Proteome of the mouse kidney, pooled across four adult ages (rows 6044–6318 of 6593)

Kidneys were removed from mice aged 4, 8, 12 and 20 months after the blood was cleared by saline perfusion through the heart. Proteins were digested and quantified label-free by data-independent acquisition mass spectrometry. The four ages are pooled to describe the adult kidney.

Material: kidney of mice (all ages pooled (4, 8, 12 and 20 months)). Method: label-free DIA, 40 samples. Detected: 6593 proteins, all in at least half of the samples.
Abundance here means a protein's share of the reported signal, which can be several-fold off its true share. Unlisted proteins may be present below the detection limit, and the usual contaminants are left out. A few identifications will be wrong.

ERO1-like protein beta (Ero1b): 1.4 ppm, detected in 32 of 40; E3 ubiquitin-protein ligase RNF135 (Rnf135): 1.4 ppm, detected in 32 of 40; DENN domain-containing protein 3 (Dennd3): 1.4 ppm; Phosphatidylinositol N-acetylglucosaminyltransferase subunit Q (Pigq): 1.4 ppm, detected in 38 of 40; Mitogen-activated protein kinase 8 (Mapk8): 1.4 ppm, detected in 32 of 40; E3 ubiquitin-protein ligase UBR5 (Ubr5): 1.4 ppm; Axin interactor, dorsalization-associated protein (Aida): 1.4 ppm; Serine/threonine-protein kinase 26 (Stk26): 1.4 ppm, detected in 35 of 40; Keratinocyte differentiation factor 1 (Kdf1): 1.4 ppm, detected in 37 of 40; Diacylglycerol kinase theta (Dgkq): 1.4 ppm, detected in 34 of 40; Growth hormone receptor (Ghr): 1.4 ppm, detected in 38 of 40; Amyloid beta precursor protein binding family B member 2 (Apbb2): 1.4 ppm; Complement C1r-A subcomponent (C1ra): 1.4 ppm, detected in 38 of 40; Lactotransferrin (Ltf): 1.4 ppm, detected in 38 of 40; Protein lin-54 homolog (Lin54): 1.4 ppm, detected in 37 of 40; Cell surface hyaluronidase (Cemip2): 1.4 ppm, detected in 39 of 40; NEDD4-binding protein 3 (N4bp3): 1.4 ppm.
Leukotriene C4 synthase (Ltc4s): 1.4 ppm, detected in 24 of 40; Ig heavy chain V region 6.96 (P18528): 1.3 ppm, detected in 23 of 40; Cell growth regulator with RING finger domain protein 1 (Cgrrf1): 1.3 ppm, detected in 38 of 40; Phosphatidylinositol 4,5-bisphosphate 3-kinase catalytic subunit alpha isoform (Pik3ca): 1.3 ppm, detected in 39 of 40; Tripartite motif-containing 12C (Trim12c): 1.3 ppm, detected in 38 of 40; Protrudin (Zfyve27): 1.3 ppm; Ubiquitin-conjugating enzyme E2 Q1 (Ube2q1): 1.3 ppm, detected in 39 of 40; Telomerase-binding protein EST1A (Smg6): 1.3 ppm, detected in 38 of 40; Ubiquitin-protein ligase E3B (Ube3b): 1.3 ppm; Sugar transporter SWEET1 (Slc50a1): 1.3 ppm, detected in 38 of 40; RNA polymerase II subunit A C-terminal domain phosphatase (Ctdp1): 1.3 ppm; Dendrin (Ddn): 1.3 ppm; Alpha- and gamma-adaptin-binding protein p34 (Aagab): 1.3 ppm, detected in 26 of 40; Homocysteine-responsive endoplasmic reticulum-resident ubiquitin-like domain member 1 protein (Herpud1): 1.3 ppm; Serine/threonine-protein kinase WNK4 (Wnk4): 1.3 ppm; WD repeat-containing protein 19 (Wdr19): 1.3 ppm, detected in 38 of 40; DNA-directed RNA polymerases I and III subunit RPAC2 (Polr1d): 1.3 ppm, detected in 34 of 40.
Phospholipase D1 (Pld1): 1.3 ppm, detected in 37 of 40; Netrin-1 (Ntn1): 1.3 ppm, detected in 39 of 40; AP-4 complex subunit mu-1 (Ap4m1): 1.3 ppm, detected in 34 of 40; Nesprin-1 (Syne1): 1.3 ppm, detected in 38 of 40; Zinc finger protein 830 (Znf830): 1.3 ppm, detected in 38 of 40; WD repeat-containing protein 35 (Wdr35): 1.3 ppm; Protein fem-1 homolog B (Fem1b): 1.3 ppm, detected in 35 of 40; HEAT repeat-containing protein 1 (Heatr1): 1.3 ppm, detected in 38 of 40; Glia maturation factor gamma (Gmfg): 1.3 ppm, detected in 36 of 40; RAD50-interacting protein 1 (Rint1): 1.3 ppm; Pikachurin (Egflam): 1.3 ppm, detected in 37 of 40; Zinc transporter ZIP10 (Slc39a10): 1.3 ppm, detected in 39 of 40; Insulin-like growth factor-binding protein complex acid labile subunit (Igfals): 1.3 ppm, detected in 36 of 40; PHD finger protein 3 (Phf3): 1.3 ppm; PCI domain-containing protein 2 (Pcid2): 1.3 ppm; Autophagy-related protein 9A (Atg9a): 1.3 ppm; TSC22 domain family protein 2 (Tsc22d2): 1.3 ppm, detected in 39 of 40.
Disabled homolog 2-interacting protein (Dab2ip): 1.3 ppm; Rho guanine nucleotide exchange factor 17 (Arhgef17): 1.3 ppm, detected in 38 of 40; Threonylcarbamoyladenosine tRNA methylthiotransferase (Cdkal1): 1.3 ppm, detected in 38 of 40; Formin-1 (Fmn1): 1.3 ppm, detected in 33 of 40; Synaptophysin-like protein 2 (Sypl2): 1.3 ppm, detected in 37 of 40; NADPH oxidase 2 (Cybb): 1.3 ppm, detected in 34 of 40; Enhancer of mRNA-decapping protein 3 (Edc3): 1.3 ppm; Torsin-2A (Tor2a): 1.3 ppm, detected in 39 of 40; UV radiation resistance-associated protein (Uvrag): 1.3 ppm, detected in 38 of 40; Cholesterol side-chain cleavage enzyme, mitochondrial (Cyp11a1): 1.3 ppm, detected in 24 of 40; Coiled-coil domain-containing protein 85C (Ccdc85c): 1.3 ppm; Asparagine synthetase [glutamine-hydrolyzing] (Asns): 1.3 ppm, detected in 39 of 40; Protein phosphatase 1 regulatory subunit 37 (Ppp1r37): 1.3 ppm; Interleukin-1 receptor-associated kinase 4 (Irak4): 1.3 ppm; Solute carrier family 35 member E1 (Slc35e1): 1.3 ppm; Citrate synthase (Csl): 1.3 ppm, detected in 36 of 40; ProSAAS (Pcsk1n): 1.3 ppm, detected in 36 of 40.
Ankyrin repeat domain-containing protein SOWAHC (Sowahc): 1.2 ppm, detected in 39 of 40; Fibulin-7 (Fbln7): 1.2 ppm, detected in 27 of 40; Ankyrin repeat domain-containing protein 54 (Ankrd54): 1.2 ppm, detected in 35 of 40; Mitogen-activated protein kinase kinase kinase 20 (Map3k20): 1.2 ppm, detected in 37 of 40; Dynein axonemal assembly factor 9 (Dnaaf9): 1.2 ppm; Cytokine receptor-like factor 3 (Crlf3): 1.2 ppm, detected in 31 of 40; Steroid hormone receptor ERR1 (Esrra): 1.2 ppm; NF-kappa-B inhibitor alpha (Nfkbia): 1.2 ppm; Protein-cysteine N-palmitoyltransferase HHAT-like protein (Hhatl): 1.2 ppm, detected in 38 of 40; Alpha-galactosidase A (Gla): 1.2 ppm; Neugrin (Ngrn): 1.2 ppm, detected in 38 of 40; Uncharacterized protein C11orf52 homolog (Q9D8L0): 1.2 ppm; Myomegalin (Pde4dip): 1.2 ppm, detected in 39 of 40; Signal peptidase complex catalytic subunit SEC11C (Sec11c): 1.2 ppm, detected in 28 of 40; Adhesion G protein-coupled receptor F5 (Adgrf5): 1.2 ppm; Pleckstrin homology domain-containing family M member 1 (Plekhm1): 1.2 ppm; Transmembrane protein 231 (Tmem231): 1.2 ppm, detected in 35 of 40.
Retinoic acid-induced protein 3 (Gprc5a): 1.2 ppm, detected in 36 of 40; Intraflagellar transport protein 88 homolog (Ift88): 1.2 ppm, detected in 39 of 40; Eosinophil peroxidase (Epx): 1.2 ppm, detected in 25 of 40; Phospholipid-transporting ATPase IA (Atp8a1): 1.2 ppm, detected in 36 of 40; Mitogen-activated protein kinase kinase kinase kinase 5 (Map4k5): 1.2 ppm, detected in 29 of 40; Exosome complex component RRP40 (Exosc3): 1.2 ppm, detected in 38 of 40; E3 ubiquitin-protein ligase DTX3L (Dtx3l): 1.2 ppm; Papillary Renal Cell carcinoma (Translocation-associated) (Prcc): 1.2 ppm, detected in 35 of 40; Phosphorylase b kinase regulatory subunit alpha, liver isoform (Phka2): 1.2 ppm, detected in 30 of 40; Cysteine protease ATG4A (Atg4a): 1.2 ppm, detected in 39 of 40; Upstream-binding protein 1 (Ubp1): 1.2 ppm, detected in 29 of 40; BBSome complex member BBS5 (Bbs5): 1.2 ppm, detected in 38 of 40; TAF5-like RNA polymerase II p300/CBP-associated factor-associated factor 65 kDa subunit 5L (Taf5l): 1.2 ppm, detected in 31 of 40; CDK5 regulatory subunit-associated protein 2 (Cdk5rap2): 1.2 ppm, detected in 36 of 40; ADP-ribosylation factor-like protein 15 (Arl15): 1.2 ppm, detected in 36 of 40; Inner nuclear membrane protein Man1 (Lemd3): 1.2 ppm; Proto-oncogene tyrosine-protein kinase LCK (Lck): 1.2 ppm, detected in 38 of 40.
Rho guanine nucleotide exchange factor (GEF) 11 (Arhgef11): 1.2 ppm; Alpha-tocopherol transfer protein (Ttpa): 1.2 ppm, detected in 37 of 40; RNA polymerase-associated protein LEO1 (Leo1): 1.2 ppm, detected in 30 of 40; Ceramide synthase 5 (Cers5): 1.2 ppm; Protein FAM83H (Fam83h): 1.2 ppm, detected in 30 of 40; p21-activated protein kinase-interacting protein 1 (Pak1ip1): 1.2 ppm; Transmembrane protein 41B (Tmem41b): 1.2 ppm, detected in 29 of 40; Rho GTPase-activating protein 26 (Arhgap26): 1.2 ppm; ATP-dependent translocase ABCB1 (Abcb1b): 1.2 ppm, detected in 28 of 40; Tapasin-related protein (Tapbpl): 1.2 ppm, detected in 39 of 40; E3 ubiquitin-protein ligase ZNF598 (Znf598): 1.2 ppm; Tyrosine-protein kinase Fer (Fer): 1.2 ppm, detected in 29 of 40; Pleckstrin-2 (Plek2): 1.1 ppm, detected in 32 of 40; FAST kinase domain-containing protein 5, mitochondrial (Fastkd5): 1.1 ppm, detected in 39 of 40; TLC domain-containing protein 4 (Tlcd4): 1.1 ppm, detected in 39 of 40; Protein Smaug homolog 2 (Samd4b): 1.1 ppm; H-2 class I histocompatibility antigen, Q7 alpha chain (H2-Q7): 1.1 ppm, detected in 32 of 40.
Multiple PDZ domain protein (Mpdz): 1.1 ppm; Secretory phospholipase A2 receptor (Pla2r1): 1.1 ppm; Eosinophil cationic protein 2 (Ear2): 1.1 ppm, detected in 26 of 40; Brain-enriched guanylate kinase-associated protein (Begain): 1.1 ppm, detected in 33 of 40; Actin nucleation-promoting factor WAS (Was): 1.1 ppm; Cytoplasmic dynein 2 intermediate chain 1 (Dync2i1): 1.1 ppm; Microfibrillar-associated protein 1A (Mfap1a/Mfap1b): 1.1 ppm, detected in 37 of 40; Polyisoprenoid diphosphate/phosphate phosphohydrolase PLPP6 (Plpp6): 1.1 ppm, detected in 33 of 40; RIKEN cDNA 2310022A10 gene (2310022A10Rik): 1.1 ppm, detected in 33 of 40; Triple functional domain protein (Trio): 1.1 ppm; TBC1 domain family member 14 (Tbc1d14): 1.1 ppm, detected in 37 of 40; (Lyso)-N-acylphosphatidylethanolamine lipase (Abhd4): 1.1 ppm, detected in 36 of 40; Sorting nexin-33 (Snx33): 1.1 ppm, detected in 38 of 40; Unconventional myosin-If (Myo1f): 1.1 ppm, detected in 29 of 40; Interferon regulatory factor 2-binding protein 2 (Irf2bp2): 1.1 ppm; Collagen alpha-5(VI) chain (Col6a5): 1.1 ppm, detected in 20 of 40; RNA helicase (Dhx38): 1.1 ppm.
Archaemetzincin-2 (Amz2): 1.1 ppm, detected in 35 of 40; Integrator complex subunit 10 (Ints10): 1.1 ppm, detected in 39 of 40; Calcium and integrin-binding protein 1 (Cib1): 1.1 ppm; Solute carrier organic anion transporter family member 2B1 (Slco2b1): 1.1 ppm; Ras-related protein Rab-20 (Rab20): 1.1 ppm, detected in 28 of 40; Mediator of RNA polymerase II transcription subunit 30 (Med30): 1.1 ppm; Microfibrillar-associated protein 5 (Mfap5): 1.1 ppm, detected in 30 of 40; HECT and RLD domain-containing E3 ubiquitin protein ligase family member 1 (Herc1): 1.1 ppm, detected in 36 of 40; RNA polymerase II-associated protein 1 (Rpap1): 1.1 ppm, detected in 39 of 40; Complement component C8 beta chain (C8b): 1.1 ppm, detected in 31 of 40; Kelch-like protein 11 (Klhl11): 1.1 ppm, detected in 26 of 40; GRB2-associated-binding protein 1 (Gab1): 1.1 ppm, detected in 32 of 40; Transcriptional repressor NF-X1 (Nfx1): 1.1 ppm; Threonine--tRNA ligase 2, cytoplasmic (Tars3): 1.1 ppm, detected in 38 of 40; Spectrin alpha chain, erythrocytic 1 (Spta1): 1.1 ppm, detected in 21 of 40; Protein DOP1A (Dop1a): 1.1 ppm, detected in 36 of 40; Bcl-2-related ovarian killer protein (Bok): 1.1 ppm, detected in 33 of 40.
Acidic mammalian chitinase (Chia): 1.1 ppm, detected in 35 of 40; SWI/SNF complex subunit SMARCC1 (Smarcc1): 1.1 ppm, detected in 29 of 40; Dermatopontin (Dpt): 1.1 ppm, detected in 32 of 40; Menin (Men1): 1.1 ppm, detected in 32 of 40; KN motif and ankyrin repeat domain-containing protein 4 (Kank4): 1 ppm; Guided entry of tail-anchored proteins factor CAMLG (Camlg): 1 ppm, detected in 39 of 40; Protein CMSS1 (Cmss1): 1 ppm; RING finger protein unkempt homolog (Unk): 1 ppm; Rho guanine nucleotide exchange factor 15 (Arhgef15): 1 ppm, detected in 39 of 40; RNA 3'-terminal phosphate cyclase-like protein (Rcl1): 1 ppm, detected in 33 of 40; Starch-binding domain-containing protein 1 (Stbd1): 1 ppm, detected in 32 of 40; Myeloid cell nuclear differentiation antigen-like protein (Mndal): 1 ppm, detected in 37 of 40; CD180 antigen (Cd180): 1 ppm, detected in 34 of 40; DNA (cytosine-5)-methyltransferase 1 (Dnmt1): 1 ppm, detected in 38 of 40; Ring finger protein 113A2 (Rnf113a2): 1 ppm, detected in 28 of 40; GATOR2 complex protein WDR24 (Wdr24): 1 ppm; AN1-type zinc finger protein 3 (Zfand3): 1 ppm, detected in 35 of 40.
Coiled-coil domain-containing protein 137 (Ccdc137): 1 ppm, detected in 39 of 40; Laminin subunit alpha-2 (Lama2): 1 ppm, detected in 39 of 40; Immunoglobulin heavy variable 1-26 (Ighv1-26): 1 ppm, detected in 26 of 40; ADAMTS-like protein 4 (Adamtsl4): 1 ppm; UPF0449 protein C19orf25 homolog (Q9D7E4): 1 ppm, detected in 39 of 40; Tudor domain-containing protein 7 (Tdrd7): 1 ppm, detected in 36 of 40; Inositol-trisphosphate 3-kinase C (Itpkc): 1 ppm, detected in 39 of 40; RNA-binding protein 27 (Rbm27): 1 ppm; WD repeat-containing protein 74 (Wdr74): 1 ppm, detected in 35 of 40; Ras GTPase-activating protein 3 (Rasa3): 1 ppm, detected in 36 of 40; Tyrosine-protein phosphatase non-receptor type 12 (Ptpn12): 1 ppm; GPN-loop GTPase 1 (Gpn1): 1 ppm, detected in 33 of 40; Histone-lysine N-methyltransferase ASH1L (Ash1l): 0.99 ppm, detected in 33 of 40; SAYSvFN domain-containing protein 1 (Saysd1): 0.99 ppm; Nck-associated protein 1-like (Nckap1l): 0.98 ppm, detected in 38 of 40; Phospholysine phosphohistidine inorganic pyrophosphate phosphatase (Lhpp): 0.98 ppm, detected in 21 of 40; Gem-associated protein 5 (Gemin5): 0.98 ppm, detected in 39 of 40.
Nucleolar GTP-binding protein 2 (Gnl2): 0.98 ppm, detected in 37 of 40; Complement C2 (C2): 0.98 ppm; Latent-transforming growth factor beta-binding protein 4 (Ltbp4): 0.98 ppm; Intraflagellar transport protein 25 homolog (Ift25): 0.98 ppm, detected in 25 of 40; Interleukin-6 receptor subunit beta (Il6st): 0.98 ppm, detected in 35 of 40; All trans-polyprenyl-diphosphate synthase PDSS2 (Pdss2): 0.98 ppm, detected in 35 of 40; Growth arrest-specific protein 7 (Gas7): 0.97 ppm, detected in 31 of 40; Replication factor C subunit 1 (Rfc1): 0.97 ppm, detected in 38 of 40; DENN domain-containing protein 5B (Dennd5b): 0.97 ppm, detected in 39 of 40; RNA-binding motif protein 6 (Rbm6): 0.97 ppm, detected in 38 of 40; Vesicle transport protein GOT1A (Golt1a): 0.97 ppm, detected in 37 of 40; AP-4 complex subunit sigma-1 (Ap4s1): 0.97 ppm; Retinitis pigmentosa 9 protein homolog (rp9): 0.97 ppm, detected in 32 of 40; Zinc finger CCCH domain-containing protein 4 (Zc3h4): 0.96 ppm, detected in 39 of 40; Ras and Rab interactor 3 (Rin3): 0.96 ppm; Non-structural maintenance of chromosomes element 1 homolog (Nsmce1): 0.96 ppm, detected in 39 of 40; Inactive phospholipase C-like protein 2 (Plcl2): 0.96 ppm, detected in 34 of 40.
Engulfment and cell motility protein 1 (Elmo1): 0.96 ppm, detected in 37 of 40; Actin-related protein 5 (Actr5): 0.96 ppm, detected in 30 of 40; CCN family member 2 (Ccn2): 0.95 ppm; Peptidyl-prolyl cis-trans isomerase FKBP10 (Fkbp10): 0.95 ppm, detected in 33 of 40; Bromodomain PHD finger transcription factor (Bptf): 0.95 ppm, detected in 36 of 40; GTP-binding protein 2 (Gtpbp2): 0.95 ppm, detected in 34 of 40; Myc-associated zinc finger protein (Maz): 0.95 ppm, detected in 35 of 40; Immunoglobulin heavy variable 1-15 (Ighv1-15): 0.95 ppm, detected in 32 of 40; Serine/threonine-protein kinase 3 (Stk3): 0.94 ppm, detected in 36 of 40; Protein phosphatase 1 regulatory subunit 16A (Ppp1r16a): 0.94 ppm, detected in 34 of 40; Calcium-activated chloride channel regulator 3A-1 (Clca3a1): 0.94 ppm; Max-like protein X (Mlx): 0.93 ppm; U3 small nucleolar RNA-associated protein 15 homolog (Utp15): 0.93 ppm, detected in 36 of 40; Phospholipase A and acyltransferase 3 (Plaat3): 0.93 ppm, detected in 34 of 40; Citron Rho-interacting kinase (Cit): 0.93 ppm, detected in 37 of 40; Caskin-2 (Caskin2): 0.93 ppm, detected in 37 of 40; Phospholipid scramblase 4 (Plscr4): 0.93 ppm.
Placenta-specific gene 8 protein (Plac8): 0.93 ppm; S-adenosylmethionine synthase isoform type-1 (Mat1a): 0.92 ppm, detected in 24 of 40; Long-chain fatty acid transport protein 3 (Slc27a3): 0.92 ppm, detected in 30 of 40; Malignant T-cell-amplified sequence 2 (Mcts2): 0.92 ppm, detected in 23 of 40; F-box/LRR-repeat protein 8 (Fbxl8): 0.92 ppm; Pumilio homolog 3 (Pum3): 0.92 ppm, detected in 37 of 40; Thrombospondin-4 (Thbs4): 0.91 ppm, detected in 30 of 40; Sodium bicarbonate cotransporter 3 (Slc4a7): 0.91 ppm, detected in 37 of 40; Receptor tyrosine-protein kinase erbB-2 (Erbb2): 0.91 ppm; TNF receptor-associated factor 6 (Traf6): 0.91 ppm, detected in 33 of 40; GATOR2 complex protein WDR59 (Wdr59): 0.9 ppm; Nuclear receptor-binding protein (Nrbp1): 0.9 ppm, detected in 39 of 40; Specifically androgen-regulated gene protein (Sarg): 0.9 ppm, detected in 35 of 40; Type I iodothyronine deiodinase (Dio1): 0.9 ppm, detected in 20 of 40; Serine/threonine-protein kinase 11-interacting protein (Stk11ip): 0.9 ppm, detected in 39 of 40; Protein GPR107 (Gpr107): 0.9 ppm, detected in 34 of 40; Hepatocyte growth factor activator serine protease (Hgfac): 0.89 ppm, detected in 30 of 40.
Synaptopodin-2 (Synpo2): 0.89 ppm, detected in 32 of 40; Sorting nexin-24 (Snx24): 0.89 ppm; Integrin beta-3 (Itgb3): 0.89 ppm, detected in 24 of 40; Coiled-coil domain-containing protein 186 (Ccdc186): 0.88 ppm, detected in 32 of 40; Wings apart-like protein homolog (Wapl): 0.88 ppm; Filamin A-interacting protein 1-like (Filip1l): 0.88 ppm, detected in 38 of 40; DNA repair endonuclease XPF (Ercc4): 0.88 ppm, detected in 38 of 40; Amyloid beta precursor like protein 2 (Aplp2): 0.88 ppm, detected in 33 of 40; Leucine-rich repeat-containing G-protein coupled receptor 4 (Lgr4): 0.88 ppm, detected in 38 of 40; Protein SPT2 homolog (Spty2d1): 0.87 ppm, detected in 39 of 40; Rho guanine nucleotide exchange factor 40 (Arhgef40): 0.87 ppm, detected in 37 of 40; Bromodomain-containing protein 3 (Brd3): 0.86 ppm, detected in 37 of 40; Alpha-1,6-mannosylglycoprotein 6-beta-N-acetylglucosaminyltransferase A (Mgat5): 0.86 ppm, detected in 36 of 40; Liprin-beta-2 (Ppfibp2): 0.86 ppm, detected in 33 of 40; ICOS ligand (Icoslg): 0.86 ppm, detected in 36 of 40; Octanoyl-[acyl-carrier-protein]:protein N-octanoyltransferase LIPT2, mitochondrial (Lipt2): 0.86 ppm; Spermatogenesis-associated serine-rich protein 2 (Spats2): 0.86 ppm, detected in 32 of 40.
Olfactomedin-like protein 3 (Olfml3): 0.86 ppm; StAR-related lipid transfer protein 4 (Stard4): 0.85 ppm, detected in 39 of 40; Voltage-gated potassium channel subunit beta-2 (Kcnab2): 0.85 ppm, detected in 33 of 40; Nucleolar complex protein 2 homolog (Noc2l): 0.85 ppm; Sodium/hydrogen exchanger 2 (Slc9a2): 0.85 ppm, detected in 34 of 40; Estrogen-related receptor gamma (Esrrg): 0.85 ppm; Beta-1,3-galactosyltransferase 6 (B3galt6): 0.84 ppm, detected in 34 of 40; Serine/threonine-protein kinase RIO1 (Riok1): 0.84 ppm, detected in 34 of 40; Proto-oncogene vav (Vav1): 0.84 ppm, detected in 36 of 40; Dystrobrevin alpha (Dtna): 0.83 ppm, detected in 38 of 40; TP53-binding protein 1 (Tp53bp1): 0.83 ppm, detected in 31 of 40; Syntaxin-binding protein 5-like (Stxbp5l): 0.83 ppm, detected in 39 of 40; KxDL motif-containing protein 1 (Kxd1): 0.83 ppm, detected in 35 of 40; BTB/POZ domain-containing adapter for CUL3-mediated RhoA degradation protein 3 (Kctd10): 0.83 ppm, detected in 35 of 40; Very long chain fatty acid elongase 2 (Elovl2): 0.82 ppm; Tetraspanin-7 (Tspan7): 0.82 ppm; G patch domain-containing protein 8 (Gpatch8): 0.82 ppm, detected in 37 of 40.
Protein phosphatase Slingshot homolog 1 (Ssh1): 0.81 ppm, detected in 36 of 40; Ribosomal oxygenase 1 (Riox1): 0.81 ppm, detected in 37 of 40; Cytoplasmic dynein 2 intermediate chain 2 (Dync2i2): 0.81 ppm, detected in 39 of 40.